**C3 (Complement C3) in Bos taurus**

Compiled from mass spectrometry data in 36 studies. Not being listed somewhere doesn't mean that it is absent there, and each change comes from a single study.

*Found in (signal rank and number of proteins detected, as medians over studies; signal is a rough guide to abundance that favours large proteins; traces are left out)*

* 8-12 cell embryo: #7 of 1600 (1 study)
* corpus luteum: #8 of 1700 (1 study)
* 4-6 cell embryo: #12 of 1600 (1 study)
* milk (Bos mutus with Bos taurus): #6 of 410 (1 study)
* Brie cheese (microbial community with Bos taurus): #16 of 1400 (1 study)
* blastocyst: #23 of 2000 (1 study)
* cottage cheese (microbial community with Bos taurus): #14 of 700 (1 study)
* blood plasma: #8 of 220 (2 studies, 6 to 11)
* milk: #14 of 400 (3 studies, 6 to 20)
* yogurt (microbial community with Bos taurus): #19 of 580 (1 study)
* testis: #55 of 4400 (1 study)
* kefir (microbial community with Bos taurus): #17 of 390 (1 study)
* vitreous humor: #30 of 1200 (1 study)
* rumen epithelium: #50 of 3000 (1 study)
* blood serum: #19 of 400 (1 study)
* kidney: #70 of 5200 (1 study)
* sour cream (microbial community with Bos taurus): #22 of 400 (1 study)
* arcuate nucleus: #84 of 4300 (1 study)
* long bone: #15 of 90 (1 study)
* foodcrust: #25 of 230 (1 study)
* anterior pituitary: #110 of 3800 (1 study)
* endometrial epithelial cells: #85 of 1700 (1 study)
* milk somatic cells: #100 of 1500 (1 study)
* cumulus cells: #160 of 2100 (1 study)
* submandibular gland: #210 of 3100 (1 study)
* liver: #170 of 720 (1 study)
* skeletal muscle: #220 of 940 (1 study)
* oocytes: #190 of 560 (1 study)
* soft palate epithelial cells (Bos taurus with Foot-and-mouth disease virus): #410 of 2400 (1 study)
* cerebral cortex: #320 of 1200 (1 study)
* longissimus thoracis muscle: #300 of 600 (1 study)
* rumen wall: #390 of 560 (1 study)
* myoblasts: #2500 of 4800 (1 study)

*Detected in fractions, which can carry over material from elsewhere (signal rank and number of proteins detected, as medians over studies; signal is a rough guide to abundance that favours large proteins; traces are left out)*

* fetal bovine serum, small extracellular vesicles: #5 of 800 (1 study)
* vitreous humor, extracellular vesicles: #6 of 970 (1 study)
* uterine fluid, extracellular vesicles: #18 of 1600 (2 studies, 6 to 31)
* ovarian medulla, decellularized extracellular matrix: #30 of 2200 (1 study)
* endometrium, decellularized extracellular matrix: #38 of 1900 (1 study)
* bone, guanidine HCl extract: #23 of 620 (1 study)
* bone, hydroxylamine extract of residue: #18 of 290 (1 study)
* bone, hydroxylamine extract: #23 of 410 (1 study)
* oviduct, decellularized extracellular matrix: #57 of 2500 (1 study)
* ovarian cortex, decellularized extracellular matrix: #50 of 1900 (1 study)
* infant formula, extracellular vesicles: #32 of 480 (1 study)
* blood serum, filter-retained particles: #54 of 1100 (1 study)
* liver, membranes: #90 of 1000 (1 study)

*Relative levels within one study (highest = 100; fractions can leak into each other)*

* ovarian medulla decellularized extracellular matrix 100, endometrium decellularized extracellular matrix 49, ovarian cortex decellularized extracellular matrix 43, oviduct decellularized extracellular matrix 38

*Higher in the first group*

* culture medium of knee articular cartilage explants from 1-2-week-old calves; injury plus cytokines vs untreated: 2.6× (n=3)

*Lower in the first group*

* culture medium of knee articular cartilage explants from 1-2-week-old calves; dexamethasone vs untreated: 1.8× (n=3)
* corpus luteum of German Fleckvieh dairy cows; estrous cycle day 8-12 vs day 5-7: 1.9× (n=8)
* primary bovine myoblast lines derived from skeletal muscle and expanded in culture; conventional differentiation medium vs undifferentiated myoblasts in myoblast medium: 2.8× (n=2)

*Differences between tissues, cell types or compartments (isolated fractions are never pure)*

* Bos taurus decellularized extracellular matrix; ovarian cortex vs ovarian medulla: 2.1× lower (n=10)